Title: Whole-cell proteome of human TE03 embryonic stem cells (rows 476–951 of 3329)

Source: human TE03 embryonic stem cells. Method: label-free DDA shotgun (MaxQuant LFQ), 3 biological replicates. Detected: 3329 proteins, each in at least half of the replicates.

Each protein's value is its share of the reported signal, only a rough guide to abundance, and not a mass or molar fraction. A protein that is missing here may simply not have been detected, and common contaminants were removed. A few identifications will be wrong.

- RAD23B UV excision repair protein RAD23 homolog B: 390 ppm
- PLIN2 Perilipin-2: 390 ppm
- SNRPA U1 small nuclear ribonucleoprotein A: 390 ppm
- SRSF6 Serine/arginine-rich splicing factor 6: 390 ppm
- LMNA Prelamin-A/C: 390 ppm
- APRT Adenine phosphoribosyltransferase: 380 ppm
- LRRC59 Leucine-rich repeat-containing protein 59: 380 ppm
- SUB1 Activated RNA polymerase II transcriptional coactivator p15: 380 ppm
- TMPO Lamina-associated polypeptide 2, isoform alpha: 380 ppm
- SEPTIN9 Septin-9: 380 ppm
- NUMA1 Nuclear mitotic apparatus protein 1: 380 ppm
- FEN1 Flap endonuclease 1: 380 ppm
- EIF3C/EIF3CL Eukaryotic translation initiation factor 3 subunit C: 380 ppm
- PSME1 Proteasome activator complex subunit 1: 380 ppm
- HNRNPDL Heterogeneous nuclear ribonucleoprotein D-like: 380 ppm
- CAPN1 Calpain-1 catalytic subunit: 380 ppm
- KARS1 Lysine--tRNA ligase: 380 ppm
- RANBP2 E3 SUMO-protein ligase RanBP2: 370 ppm
- SNRPN/SNRPB Small nuclear ribonucleoprotein-associated protein N: 370 ppm
- NUTF2 Nuclear transport factor 2: 370 ppm
- PFAS Phosphoribosylformylglycinamidine synthase: 370 ppm
- GFPT1 Glutamine--fructose-6-phosphate aminotransferase [isomerizing] 1: 370 ppm
- SMARCC1 SWI/SNF complex subunit SMARCC1: 370 ppm
- MYL12A/MYL12B Myosin regulatory light chain 12A: 370 ppm
- PLIN3 Perilipin-3: 370 ppm
- ADAR Double-stranded RNA-specific adenosine deaminase: 370 ppm
- GOT1 Aspartate aminotransferase, cytoplasmic: 370 ppm
- ELAVL1 ELAV-like protein 1: 370 ppm
- PPP2CA Serine/threonine-protein phosphatase 2A catalytic subunit alpha isoform: 370 ppm
- SSBP1 Single-stranded DNA-binding protein, mitochondrial: 360 ppm
- ACAT2 Acetyl-CoA acetyltransferase, cytosolic: 360 ppm
- PSMB4 Proteasome subunit beta type-4: 360 ppm
- QPRT Nicotinate-nucleotide pyrophosphorylase [carboxylating]: 360 ppm
- PSPC1 Paraspeckle component 1: 360 ppm
- FTH1 Ferritin heavy chain: 360 ppm
- S100A11 Protein S100-A11: 360 ppm
- RPS10 Small ribosomal subunit protein eS10: 360 ppm
- PPAT Amidophosphoribosyltransferase: 360 ppm
- TUBA1C Tubulin alpha-1C chain: 360 ppm
- UQCRC2 Cytochrome b-c1 complex subunit 2, mitochondrial: 360 ppm
- TPR Nucleoprotein TPR: 350 ppm
- DPPA4 Developmental pluripotency-associated protein 4: 350 ppm
- DUT Deoxyuridine 5'-triphosphate nucleotidohydrolase, mitochondrial: 350 ppm
- THRAP3 Thyroid hormone receptor-associated protein 3: 350 ppm
- SSRP1 FACT complex subunit SSRP1: 350 ppm
- EIF3I Eukaryotic translation initiation factor 3 subunit I: 350 ppm
- HNRNPH3 Heterogeneous nuclear ribonucleoprotein H3: 350 ppm
- HSPB1 Heat shock protein beta-1: 350 ppm
- CRABP2 Cellular retinoic acid-binding protein 2: 350 ppm
- UBR4 E3 ubiquitin-protein ligase UBR4: 350 ppm
- CSNK2A1/CSNK2A3 Casein kinase II subunit alpha: 350 ppm
- DLD Dihydrolipoyl dehydrogenase, mitochondrial: 350 ppm
- PSMD6 26S proteasome non-ATPase regulatory subunit 6: 340 ppm
- SNRPD3 Small nuclear ribonucleoprotein Sm D3: 340 ppm
- SEPHS1 Selenide, water dikinase 1: 340 ppm
- CBX3 Chromobox protein homolog 3: 340 ppm
- H1-0 Histone H1.0: 340 ppm
- PSMD14 26S proteasome non-ATPase regulatory subunit 14: 340 ppm
- PDLIM1 PDZ and LIM domain protein 1: 340 ppm
- NOP56 Nucleolar protein 56: 340 ppm
- ARMT1 Damage-control phosphatase ARMT1: 340 ppm
- VAPA Vesicle-associated membrane protein-associated protein A: 340 ppm
- CPSF6 Cleavage and polyadenylation specificity factor subunit 6: 330 ppm
- TOP1 DNA topoisomerase 1: 330 ppm
- LONP1 Lon protease homolog, mitochondrial: 330 ppm
- GNAI2 Guanine nucleotide-binding protein G(i) subunit alpha-2: 330 ppm
- EIF3D Eukaryotic translation initiation factor 3 subunit D: 330 ppm
- AP2M1 AP-2 complex subunit mu: 330 ppm
- PDHB Pyruvate dehydrogenase E1 component subunit beta, mitochondrial: 330 ppm
- RPL35A Large ribosomal subunit protein eL33: 330 ppm
- SUMO2 Small ubiquitin-related modifier 2: 330 ppm
- SRI Sorcin: 330 ppm
- PYGB Glycogen phosphorylase, brain form: 330 ppm
- GLG1 Golgi apparatus protein 1: 330 ppm
- HADHB Trifunctional enzyme subunit beta, mitochondrial: 330 ppm
- PSMA3 Proteasome subunit alpha type-3: 330 ppm
- RAC1/RAC2 Ras-related C3 botulinum toxin substrate 1: 320 ppm
- RPS24 Small ribosomal subunit protein eS24: 320 ppm
- NACA Nascent polypeptide-associated complex subunit alpha: 320 ppm
- DAZAP1 DAZ-associated protein 1: 320 ppm
- RAB11B Ras-related protein Rab-11B: 320 ppm
- UBE2I SUMO-conjugating enzyme UBC9: 320 ppm
- RECQL ATP-dependent DNA helicase Q1: 320 ppm
- IGF2BP2 Insulin-like growth factor 2 mRNA-binding protein 2: 320 ppm
- NIPSNAP1 Protein NipSnap homolog 1: 320 ppm
- MAP4 Microtubule-associated protein 4: 320 ppm
- COX4I1 Cytochrome c oxidase subunit 4 isoform 1, mitochondrial: 320 ppm
- CAPZA2 F-actin-capping protein subunit alpha-2: 320 ppm
- PPT1 Palmitoyl-protein thioesterase 1: 310 ppm
- RPL36 Large ribosomal subunit protein eL36: 310 ppm
- ARCN1 Coatomer subunit delta: 310 ppm
- AGL Glycogen debranching enzyme: 310 ppm
- SRP14 Signal recognition particle 14 kDa protein: 310 ppm
- UGDH UDP-glucose 6-dehydrogenase: 310 ppm
- OLA1 Obg-like ATPase 1: 310 ppm
- SNRPF Small nuclear ribonucleoprotein F: 310 ppm
- GNB2 Guanine nucleotide-binding protein G(I)/G(S)/G(T) subunit beta-2: 310 ppm
- PDHA1 Pyruvate dehydrogenase E1 component subunit alpha, somatic form, mitochondrial: 310 ppm
- NOP58 Nucleolar protein 58: 310 ppm
- EIF4A2 Eukaryotic initiation factor 4A-II: 310 ppm
- HSD17B10 3-hydroxyacyl-CoA dehydrogenase type-2: 310 ppm
- AK2 Adenylate kinase 2, mitochondrial: 310 ppm
- ESD S-formylglutathione hydrolase: 310 ppm
- UGGT1 UDP-glucose:glycoprotein glucosyltransferase 1: 310 ppm
- HLA-A HLA class I histocompatibility antigen, A alpha chain: 310 ppm
- TTLL12 Tubulin--tyrosine ligase-like protein 12: 310 ppm
- RRM1 Ribonucleoside-diphosphate reductase large subunit: 310 ppm
- HSPA2 Heat shock-related 70 kDa protein 2: 310 ppm
- ARPC2 Actin-related protein 2/3 complex subunit 2: 310 ppm
- IRF2BPL Probable E3 ubiquitin-protein ligase IRF2BPL: 300 ppm
- SRSF9 Serine/arginine-rich splicing factor 9: 300 ppm
- BANF1 Barrier-to-autointegration factor: 300 ppm
- PUF60 Poly(U)-binding-splicing factor PUF60: 300 ppm
- PSMB3 Proteasome subunit beta type-3: 300 ppm
- ATP5PB ATP synthase peripheral stalk subunit b, mitochondrial: 300 ppm
- SRP9 Signal recognition particle 9 kDa protein: 300 ppm
- GLRX3 Glutaredoxin-3: 300 ppm
- RPS15 Small ribosomal subunit protein uS19: 300 ppm
- WDHD1 WD repeat and HMG-box DNA-binding protein 1: 300 ppm
- CORO1C Coronin-1C: 300 ppm
- ACTR2 Actin-related protein 2: 290 ppm
- USP7 Ubiquitin carboxyl-terminal hydrolase 7: 290 ppm
- RPS21 Small ribosomal subunit protein eS21: 290 ppm
- CTNND1 Catenin delta-1: 290 ppm
- ALDOC Fructose-bisphosphate aldolase C: 290 ppm
- SLIRP SRA stem-loop-interacting RNA-binding protein, mitochondrial: 290 ppm
- MAT2A S-adenosylmethionine synthase isoform type-2: 290 ppm
- SLC2A3/SLC2A14 Solute carrier family 2, facilitated glucose transporter member 3: 290 ppm
- RPL29 Large ribosomal subunit protein eL29: 290 ppm
- CHORDC1 Cysteine and histidine-rich domain-containing protein 1: 290 ppm
- NUP93 Nuclear pore complex protein Nup93: 290 ppm
- UBE2V1 Ubiquitin-conjugating enzyme E2 variant 1: 290 ppm
- HDAC1 Histone deacetylase 1: 280 ppm
- P4HA1 Prolyl 4-hydroxylase subunit alpha-1: 280 ppm
- PSMA2 Proteasome subunit alpha type-2: 280 ppm
- EIF3F Eukaryotic translation initiation factor 3 subunit F: 280 ppm
- XPO5 Exportin-5: 280 ppm
- SAE1 SUMO-activating enzyme subunit 1: 280 ppm
- EIF2S1 Eukaryotic translation initiation factor 2 subunit 1: 280 ppm
- TNPO1 Transportin-1: 280 ppm
- RSL1D1 Ribosomal L1 domain-containing protein 1: 280 ppm
- GLDC Glycine dehydrogenase (decarboxylating), mitochondrial: 280 ppm
- ACO1 Cytoplasmic aconitate hydratase: 280 ppm
- TPM2 Tropomyosin beta chain: 280 ppm
- EIF3E Eukaryotic translation initiation factor 3 subunit E: 280 ppm
- RPS23 Small ribosomal subunit protein uS12: 280 ppm
- CLTA Clathrin light chain A: 280 ppm
- TARDBP TAR DNA-binding protein 43: 280 ppm
- ABCE1 ATP-binding cassette sub-family E member 1: 280 ppm
- SEPTIN11 Septin-11: 280 ppm
- BUB3 Mitotic checkpoint protein BUB3: 280 ppm
- FH Fumarate hydratase, mitochondrial: 280 ppm
- ERP44 Endoplasmic reticulum resident protein 44: 280 ppm
- TRMT112 Multifunctional methyltransferase subunit TRM112-like protein: 280 ppm
- RCN1 Reticulocalbin-1: 280 ppm
- PODXL Podocalyxin: 270 ppm
- DNAJA2 DnaJ homolog subfamily A member 2: 270 ppm
- UQCRC1 Cytochrome b-c1 complex subunit 1, mitochondrial: 270 ppm
- DBI Acyl-CoA-binding protein: 270 ppm
- U2AF1/U2AF1L4 Splicing factor U2AF 35 kDa subunit: 270 ppm
- RTN4 Reticulon-4: 270 ppm
- PSMB6 Proteasome subunit beta type-6: 270 ppm
- PCMT1 Protein-L-isoaspartate(D-aspartate) O-methyltransferase: 270 ppm
- PSMB2 Proteasome subunit beta type-2: 270 ppm
- USP14 Ubiquitin carboxyl-terminal hydrolase 14: 270 ppm
- RPS27 Small ribosomal subunit protein eS27: 270 ppm
- APOE Apolipoprotein E: 270 ppm
- ETFA Electron transfer flavoprotein subunit alpha, mitochondrial: 270 ppm
- NSUN2 RNA cytosine C(5)-methyltransferase NSUN2: 270 ppm
- CBR1 Carbonyl reductase [NADPH] 1: 270 ppm
- MTCH2 Mitochondrial carrier homolog 2: 270 ppm
- CDC42 Cell division control protein 42 homolog: 260 ppm
- TRIM71 E3 ubiquitin-protein ligase TRIM71: 260 ppm
- EWSR1 RNA-binding protein EWS: 260 ppm
- LAP3 Cytosol aminopeptidase: 260 ppm
- PFKP ATP-dependent 6-phosphofructokinase, platelet type: 260 ppm
- ISYNA1 Inositol-3-phosphate synthase 1: 260 ppm
- HDHD5 Haloacid dehalogenase-like hydrolase domain-containing 5: 260 ppm
- PSMD12 26S proteasome non-ATPase regulatory subunit 12: 260 ppm
- PGRMC1 Membrane-associated progesterone receptor component 1: 260 ppm
- RAB6A Ras-related protein Rab-6A: 260 ppm
- DNAJA1 DnaJ homolog subfamily A member 1: 260 ppm
- ATP1B3 Sodium/potassium-transporting ATPase subunit beta-3: 260 ppm
- OTUB1 Ubiquitin thioesterase OTUB1: 260 ppm
- VASP Vasodilator-stimulated phosphoprotein: 260 ppm
- GSPT1 Eukaryotic peptide chain release factor GTP-binding subunit ERF3A: 260 ppm
- ESYT1 Extended synaptotagmin-1: 260 ppm
- TMX1 Thioredoxin-related transmembrane protein 1: 260 ppm
- PGLS 6-phosphogluconolactonase: 260 ppm
- ETF1 Eukaryotic peptide chain release factor subunit 1: 260 ppm
- ALDH9A1 4-trimethylaminobutyraldehyde dehydrogenase: 260 ppm
- CEBPZ CCAAT/enhancer-binding protein zeta: 260 ppm
- TRAP1 Heat shock protein 75 kDa, mitochondrial: 260 ppm
- CAPG Macrophage-capping protein: 260 ppm
- ACAA2 3-ketoacyl-CoA thiolase, mitochondrial: 260 ppm
- ATP5MG ATP synthase F(0) complex subunit g, mitochondrial: 260 ppm
- KTN1 Kinectin: 260 ppm
- LMAN1 Protein ERGIC-53: 260 ppm
- APEH Acylamino-acid-releasing enzyme: 260 ppm
- DNMT3A DNA (cytosine-5)-methyltransferase 3A: 260 ppm
- CBX5 Chromobox protein homolog 5: 260 ppm
- RPL37A Large ribosomal subunit protein eL43: 260 ppm
- SF3A3 Splicing factor 3A subunit 3: 260 ppm
- HACD3 Very-long-chain (3R)-3-hydroxyacyl-CoA dehydratase 3: 250 ppm
- DDT/DDTL D-dopachrome decarboxylase: 250 ppm
- TPP2 Tripeptidyl-peptidase 2: 250 ppm
- EIF3L Eukaryotic translation initiation factor 3 subunit L: 250 ppm
- RTRAF RNA transcription, translation and transport factor protein: 250 ppm
- NUP155 Nuclear pore complex protein Nup155: 250 ppm
- SF1 Splicing factor 1: 250 ppm
- TXNL1 Thioredoxin-like protein 1: 250 ppm
- MAGOHB Protein mago nashi homolog 2: 250 ppm
- ANXA1 Annexin A1: 250 ppm
- APMAP Adipocyte plasma membrane-associated protein: 250 ppm
- ATP5F1C ATP synthase F(1) complex subunit gamma, mitochondrial: 250 ppm
- DSTN Destrin: 250 ppm
- SALL2 Sal-like protein 2: 250 ppm
- DEK Protein DEK: 250 ppm
- CALD1 Caldesmon: 250 ppm
- CTPS2 CTP synthase 2: 250 ppm
- CSDE1 Cold shock domain-containing protein E1: 250 ppm
- PDCD11 Protein RRP5 homolog: 240 ppm
- FARSB Phenylalanine--tRNA ligase beta subunit: 240 ppm
- NUP205 Nuclear pore complex protein Nup205: 240 ppm
- PSMD4 26S proteasome non-ATPase regulatory subunit 4: 240 ppm
- SRRT Serrate RNA effector molecule homolog: 240 ppm
- OGDH 2-oxoglutarate dehydrogenase complex component E1: 240 ppm
- UPF1 Regulator of nonsense transcripts 1: 240 ppm
- DDX6 Probable ATP-dependent RNA helicase DDX6: 240 ppm
- CDK1 Cyclin-dependent kinase 1: 240 ppm
- NAP1L4 Nucleosome assembly protein 1-like 4: 240 ppm
- HNRNPUL2 Heterogeneous nuclear ribonucleoprotein U-like protein 2: 240 ppm
- ZYX Zyxin: 240 ppm
- ATP5PD ATP synthase peripheral stalk subunit d, mitochondrial: 240 ppm
- ACSL3 Fatty acid CoA ligase Acsl3: 240 ppm
- PEPD Xaa-Pro dipeptidase: 240 ppm
- NAT10 RNA cytidine acetyltransferase: 240 ppm
- TXNRD1 Thioredoxin reductase 1, cytoplasmic: 240 ppm
- PSMD8 26S proteasome non-ATPase regulatory subunit 8: 240 ppm
- XRN2 5'-3' exoribonuclease 2: 240 ppm
- BLMH Bleomycin hydrolase: 240 ppm
- SLC25A13 Electrogenic aspartate/glutamate antiporter SLC25A13, mitochondrial: 240 ppm
- CCAR2 Cell cycle and apoptosis regulator protein 2: 240 ppm
- EIF4H Eukaryotic translation initiation factor 4H: 240 ppm
- HDAC2 Histone deacetylase 2: 240 ppm
- AHSA1 Activator of 90 kDa heat shock protein ATPase homolog 1: 240 ppm
- NAA15 N-alpha-acetyltransferase 15, NatA auxiliary subunit: 240 ppm
- TRA2B Transformer-2 protein homolog beta: 240 ppm
- DDX18 ATP-dependent RNA helicase DDX18: 240 ppm
- SEC31A Protein transport protein Sec31A: 240 ppm
- GMPS GMP synthase [glutamine-hydrolyzing]: 230 ppm
- EPPK1 Epiplakin: 230 ppm
- DPY30 Protein dpy-30 homolog: 230 ppm
- CAPNS1 Calpain small subunit 1: 230 ppm
- FXR1 RNA-binding protein FXR1: 230 ppm
- COX5A Cytochrome c oxidase subunit 5A, mitochondrial: 230 ppm
- ERLIN2 Erlin-2: 230 ppm
- SEC23A Protein transport protein Sec23A: 230 ppm
- ECHS1 Enoyl-CoA hydratase, mitochondrial: 230 ppm
- BASP1 Brain acid soluble protein 1: 230 ppm
- PFKL ATP-dependent 6-phosphofructokinase, liver type: 230 ppm
- DDX46 Probable ATP-dependent RNA helicase DDX46: 230 ppm
- AIMP1 Aminoacyl tRNA synthase complex-interacting multifunctional protein 1: 230 ppm
- NUDT5 ADP-sugar pyrophosphatase: 230 ppm
- ADSS2 Adenylosuccinate synthetase isozyme 2: 230 ppm
- RPS29 Small ribosomal subunit protein uS14: 230 ppm
- IPO9 Importin-9: 230 ppm
- EIF6 Eukaryotic translation initiation factor 6: 230 ppm
- RALY RNA-binding protein Raly: 230 ppm
- NLN Neurolysin, mitochondrial: 230 ppm
- STRBP Spermatid perinuclear RNA-binding protein: 230 ppm
- FKBP1A Peptidyl-prolyl cis-trans isomerase FKBP1A: 230 ppm
- ACAT1 Acetyl-CoA acetyltransferase, mitochondrial: 230 ppm
- TBCD Tubulin-specific chaperone D: 230 ppm
- GNPDA1 Glucosamine-6-phosphate deaminase 1: 230 ppm
- SAFB Scaffold attachment factor B1: 230 ppm
- UBE2L3 Ubiquitin-conjugating enzyme E2 L3: 220 ppm
- MACF1 Microtubule actin crosslinking factor 1: 220 ppm
- ARPC4 Actin-related protein 2/3 complex subunit 4: 220 ppm
- NPC2 NPC intracellular cholesterol transporter 2: 220 ppm
- ITGB1 Integrin beta-1: 220 ppm
- CPNE3 Copine-3: 220 ppm
- DKC1 H/ACA ribonucleoprotein complex subunit DKC1: 220 ppm
- ECI1 Enoyl-CoA delta isomerase 1, mitochondrial: 220 ppm
- STAT3 Signal transducer and activator of transcription 3: 220 ppm
- IARS2 Isoleucine--tRNA ligase, mitochondrial: 220 ppm
- PFKM ATP-dependent 6-phosphofructokinase, muscle type: 220 ppm
- UBE2K Ubiquitin-conjugating enzyme E2 K: 220 ppm
- PSMB7 Proteasome subunit beta type-7: 210 ppm
- API5 Apoptosis inhibitor 5: 210 ppm
- G6PD Glucose-6-phosphate 1-dehydrogenase: 210 ppm
- CNN2 Calponin-2: 210 ppm
- CAPZA1 F-actin-capping protein subunit alpha-1: 210 ppm
- ELOB Elongin-B: 210 ppm
- G3BP2 Ras GTPase-activating protein-binding protein 2: 210 ppm
- C1QBP Complement component 1 Q subcomponent-binding protein, mitochondrial: 210 ppm
- NDUFAB1 Acyl carrier protein, mitochondrial: 210 ppm
- ACOT7 Cytosolic acyl coenzyme A thioester hydrolase: 210 ppm
- GSR Glutathione reductase, mitochondrial: 210 ppm
- MLEC Malectin: 210 ppm
- ACTL6A Actin-like protein 6A: 210 ppm
- PREP Prolyl endopeptidase: 210 ppm
- BCAT1 Branched-chain-amino-acid aminotransferase, cytosolic: 210 ppm
- TJP1 Tight junction protein 1: 210 ppm
- ADSL Adenylosuccinate lyase: 210 ppm
- ACTR1A Alpha-centractin: 210 ppm
- GJA1 Gap junction alpha-1 protein: 210 ppm
- POR NADPH--cytochrome P450 reductase: 210 ppm
- NUP210 Nuclear pore membrane glycoprotein 210: 200 ppm
- COPG1 Coatomer subunit gamma-1: 200 ppm
- DLST Dihydrolipoyllysine-residue succinyltransferase component of 2-oxoglutarate dehydrogenase complex, mitochondrial: 200 ppm
- DNM1L Dynamin-1-like protein: 200 ppm
- SUGT1 Protein SGT1 homolog: 200 ppm
- FERMT2 Fermitin family homolog 2: 200 ppm
- STT3A Dolichyl-diphosphooligosaccharide--protein glycosyltransferase subunit STT3A: 200 ppm
- CSNK2B Casein kinase II subunit beta: 200 ppm
- RPS28 Small ribosomal subunit protein eS28: 200 ppm
- PSME2 Proteasome activator complex subunit 2: 200 ppm
- CTBP2 C-terminal-binding protein 2: 200 ppm
- CKAP5 Cytoskeleton-associated protein 5: 200 ppm
- ATP6V1B2 V-type proton ATPase subunit B, brain isoform: 200 ppm
- SLC3A2 Amino acid transporter heavy chain SLC3A2: 200 ppm
- PYGL Glycogen phosphorylase, liver form: 200 ppm
- RANGAP1 Ran GTPase-activating protein 1: 200 ppm
- ARPC1B Actin-related protein 2/3 complex subunit 1B: 200 ppm
- ELOC Elongin-C: 200 ppm
- EIF3M Eukaryotic translation initiation factor 3 subunit M: 200 ppm
- AP2A2 AP-2 complex subunit alpha-2: 200 ppm
- HDLBP Vigilin: 200 ppm
- CTSB Cathepsin B: 200 ppm
- PRMT5 Protein arginine N-methyltransferase 5: 200 ppm
- PSMD7 26S proteasome non-ATPase regulatory subunit 7: 200 ppm
- FDPS Farnesyl pyrophosphate synthase: 200 ppm
- GRB2 Growth factor receptor-bound protein 2: 190 ppm
- UBQLN1 Ubiquilin-1: 190 ppm
- ANP32E Acidic leucine-rich nuclear phosphoprotein 32 family member E: 190 ppm
- RPA2 Replication protein A 32 kDa subunit: 190 ppm
- BTF3 Transcription factor BTF3: 190 ppm
- LYPLA1 Acyl-protein thioesterase 1: 190 ppm
- NOMO1/NOMO3 BOS complex subunit NOMO1: 190 ppm
- NMT1 Glycylpeptide N-tetradecanoyltransferase 1: 190 ppm
- WDR12 Ribosome biogenesis protein WDR12: 190 ppm
- GDI1 Rab GDP dissociation inhibitor alpha: 190 ppm
- FHL1 Four and a half LIM domains protein 1: 190 ppm
- SMARCA4 SWI/SNF-related matrix-associated actin-dependent regulator of chromatin subfamily A member 4: 190 ppm
- FUBP3 Far upstream element-binding protein 3: 190 ppm
- RAB5C Ras-related protein Rab-5C: 190 ppm
- STOML2 Stomatin-like protein 2, mitochondrial: 190 ppm
- MT-CO2 Cytochrome c oxidase subunit 2: 180 ppm
- DLAT Dihydrolipoyllysine-residue acetyltransferase component of pyruvate dehydrogenase complex, mitochondrial: 180 ppm
- ABCF1 ATP-binding cassette sub-family F member 1: 180 ppm
- AP1B1 AP-1 complex subunit beta-1: 180 ppm
- MAPK1 Mitogen-activated protein kinase 1: 180 ppm
- LASP1 LIM and SH3 domain protein 1: 180 ppm
- ANP32B Acidic leucine-rich nuclear phosphoprotein 32 family member B: 180 ppm
- MTAP S-methyl-5'-thioadenosine phosphorylase: 180 ppm
- CPSF7 Cleavage and polyadenylation specificity factor subunit 7: 180 ppm
- CTTN Src substrate cortactin: 180 ppm
- BLVRB Flavin reductase (NADPH): 180 ppm
- CDC37 Hsp90 co-chaperone Cdc37: 180 ppm
- ETFB Electron transfer flavoprotein subunit beta: 180 ppm
- RBBP7 Histone-binding protein RBBP7: 180 ppm
- SEC13 Protein SEC13 homolog: 180 ppm
- PNP Purine nucleoside phosphorylase: 180 ppm
- BOLA2 BolA-like protein 2: 180 ppm
- ACIN1 Apoptotic chromatin condensation inducer in the nucleus: 180 ppm
- IDH2 Isocitrate dehydrogenase [NADP], mitochondrial: 180 ppm
- CAPRIN1 Caprin-1: 180 ppm
- TPD52L2 Tumor protein D54: 180 ppm
- SCRN1 Secernin-1: 180 ppm
- ARPC3 Actin-related protein 2/3 complex subunit 3: 180 ppm
- BCAP31 B-cell receptor-associated protein 31: 170 ppm
- ERO1A ERO1-like protein alpha: 170 ppm
- PAFAH1B3 Platelet-activating factor acetylhydrolase IB subunit alpha1: 170 ppm
- SURF4 Surfeit locus protein 4: 170 ppm
- LYPLA2 Acyl-protein thioesterase 2: 170 ppm
- HSD17B12 Very-long-chain 3-oxoacyl-CoA reductase: 170 ppm
- CTPS1 CTP synthase 1: 170 ppm
- CNN3 Calponin-3: 170 ppm
- SERPINB6 Serpin B6: 170 ppm
- ALDH18A1 Delta-1-pyrroline-5-carboxylate synthase: 170 ppm
- LMF1 Lipase maturation factor 1: 170 ppm
- VPS35 Vacuolar protein sorting-associated protein 35: 170 ppm
- KIF5B Kinesin-1 heavy chain: 170 ppm
- ACOT9 Acyl-coenzyme A thioesterase 9, mitochondrial: 170 ppm
- MRPL12 Large ribosomal subunit protein bL12m: 170 ppm
- PTBP2 Polypyrimidine tract-binding protein 2: 170 ppm
- EIF1AX/EIF1AY Eukaryotic translation initiation factor 1A, X-chromosomal: 170 ppm
- GNB1 Guanine nucleotide-binding protein G(I)/G(S)/G(T) subunit beta-1: 170 ppm
- CRKL Crk-like protein: 170 ppm
- COPE Coatomer subunit epsilon: 170 ppm
- PAK2 Serine/threonine-protein kinase PAK 2: 170 ppm
- IDE Insulin-degrading enzyme: 170 ppm
- RAB2A Ras-related protein Rab-2A: 170 ppm
- EIF4B Eukaryotic translation initiation factor 4B: 170 ppm
- TMED10 Transmembrane emp24 domain-containing protein 10: 160 ppm
- SAR1A Small COPII coat GTPase SAR1A: 160 ppm
- MGST1 Microsomal glutathione S-transferase 1: 160 ppm
- HK2 Hexokinase-2: 160 ppm
- DNM2 Dynamin-2: 160 ppm
- SNX2 Sorting nexin-2: 160 ppm
- TMED9 Transmembrane emp24 domain-containing protein 9: 160 ppm
- GET3 ATPase GET3: 160 ppm
- GRHPR Glyoxylate reductase/hydroxypyruvate reductase: 160 ppm
- TUBB6 Tubulin beta-6 chain: 160 ppm
- MAN2C1 Alpha-mannosidase 2C1: 160 ppm
- SNRPA1 U2 small nuclear ribonucleoprotein A': 160 ppm
- ACACA Acetyl-CoA carboxylase 1: 160 ppm
- FARSA Phenylalanine--tRNA ligase alpha subunit: 160 ppm
- TNPO3 Transportin-3: 160 ppm
- H1-10 Histone H1.10: 160 ppm
- FTL Ferritin light chain: 160 ppm
- KDM1A Lysine-specific histone demethylase 1A: 160 ppm
- AP3B1 AP-3 complex subunit beta-1: 160 ppm
- CRMP1 Dihydropyrimidinase-related protein 1: 160 ppm
- RAB1B Ras-related protein Rab-1B: 160 ppm
- LMAN2 Vesicular integral-membrane protein VIP36: 160 ppm
- DDX39A ATP-dependent RNA helicase DDX39A: 160 ppm
- EIF2S2 Eukaryotic translation initiation factor 2 subunit 2: 160 ppm
- MTREX Exosome RNA helicase MTR4: 160 ppm
- SMC3 Structural maintenance of chromosomes protein 3: 160 ppm
- SRM Spermidine synthase: 160 ppm
- TFAM Transcription factor A, mitochondrial: 160 ppm
- SDHA Succinate dehydrogenase [ubiquinone] flavoprotein subunit, mitochondrial: 160 ppm
- ANXA3 Annexin A3: 160 ppm
- HCFC1 Host cell factor 1: 160 ppm
- RCC1 Regulator of chromosome condensation: 160 ppm
- RPA3 Replication protein A 14 kDa subunit: 160 ppm
- PSMD10 26S proteasome non-ATPase regulatory subunit 10: 160 ppm
- MACROH2A1 Core histone macro-H2A.1: 160 ppm
- ADD1 Alpha-adducin: 160 ppm
- EDC4 Enhancer of mRNA-decapping protein 4: 160 ppm
- AKAP12 A-kinase anchor protein 12: 160 ppm
- TOMM70 Mitochondrial import receptor subunit TOM70: 160 ppm
- SARNP SAP domain-containing ribonucleoprotein: 160 ppm
- TPP1 Tripeptidyl-peptidase 1: 160 ppm
- WDFY1 WD repeat and FYVE domain-containing protein 1: 150 ppm
- RPA1 Replication protein A 70 kDa DNA-binding subunit: 150 ppm
- VAT1L Synaptic vesicle membrane protein VAT-1 homolog-like: 150 ppm
- EIF3K Eukaryotic translation initiation factor 3 subunit K: 150 ppm
- TUBB3 Tubulin beta-3 chain: 150 ppm
- COX5B Cytochrome c oxidase subunit 5B, mitochondrial: 150 ppm
- SNRPE Small nuclear ribonucleoprotein E: 150 ppm
- HEXB Beta-hexosaminidase subunit beta: 150 ppm
- FKBP10 Peptidyl-prolyl cis-trans isomerase FKBP10: 150 ppm
- EDF1 Endothelial differentiation-related factor 1: 150 ppm
- SRRM1 Serine/arginine repetitive matrix protein 1: 150 ppm
- MANF Mesencephalic astrocyte-derived neurotrophic factor: 150 ppm
- GMFB Glia maturation factor beta: 150 ppm
- ENAH Protein enabled homolog: 150 ppm
- GAA Lysosomal alpha-glucosidase: 150 ppm
- THY1 Thy-1 membrane glycoprotein: 150 ppm
- HADH Hydroxyacyl-coenzyme A dehydrogenase, mitochondrial: 150 ppm
- NQO2 Ribosyldihydronicotinamide dehydrogenase [quinone]: 150 ppm
- NOC2L Nucleolar complex protein 2 homolog: 150 ppm
- LARP1 La-related protein 1: 150 ppm
- METAP2 Methionine aminopeptidase 2: 150 ppm
- FKBP8 Peptidyl-prolyl cis-trans isomerase FKBP8: 150 ppm
- ARHGAP1 Rho GTPase-activating protein 1: 150 ppm
- PLAA Phospholipase A-2-activating protein: 150 ppm
- PFN2 Profilin-2: 150 ppm
- GATD3 Glutamine amidotransferase-like class 1 domain-containing protein 3, mitochondrial: 150 ppm
- MTPN Myotrophin: 150 ppm
- CNPY2 Protein canopy homolog 2: 150 ppm
- VDAC3 Non-selective voltage-gated ion channel VDAC3: 150 ppm
- RBM12 RNA-binding protein 12: 150 ppm
- XPO7 Exportin-7: 150 ppm
- MYBBP1A Myb-binding protein 1A: 140 ppm
- ECI2 Enoyl-CoA delta isomerase 2: 140 ppm
- ACP1 Low molecular weight phosphotyrosine protein phosphatase: 140 ppm
- HNRNPH2 Heterogeneous nuclear ribonucleoprotein H2: 140 ppm
- UBA6 Ubiquitin-like modifier-activating enzyme 6: 140 ppm
- RTN3 Reticulon-3: 140 ppm
- NSFL1C NSFL1 cofactor p47: 140 ppm
- PFDN5 Prefoldin subunit 5: 140 ppm
- LGALS3BP Galectin-3-binding protein: 140 ppm